# lysC, Aspartokinase, Methanococcus maripaludis [Q6LYH4]

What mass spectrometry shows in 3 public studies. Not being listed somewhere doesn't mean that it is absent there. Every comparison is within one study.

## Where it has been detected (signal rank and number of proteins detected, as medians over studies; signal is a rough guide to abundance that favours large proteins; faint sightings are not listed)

cultured cells  #280 of 730 (3 studies, 260 to 290)
cultured cells (Methanococcus maripaludis with Desulfovibrio vulgaris)  #1200 of 3000 (1 study)

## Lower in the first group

HR2 coculture sample 1000 vs ancestral coculture, in syntrophic coculture of Methanococcus maripaludis and Desulfovibrio vulgaris: 3.6x (n=5)